# LRRC74A Leucine-rich repeat-containing protein 74A, Homo sapiens [Q0VAA2]

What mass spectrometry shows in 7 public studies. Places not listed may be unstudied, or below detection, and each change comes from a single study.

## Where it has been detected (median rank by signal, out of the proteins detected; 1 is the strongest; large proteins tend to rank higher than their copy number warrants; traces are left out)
- KKU-100 cells; rank 69 of 130 (1 study)
- sperm; rank 2000 of 5000 (5 studies, 1200 to 3500)
- iPSC-derived cardiomyocytes; rank 3400 of 6000 (1 study)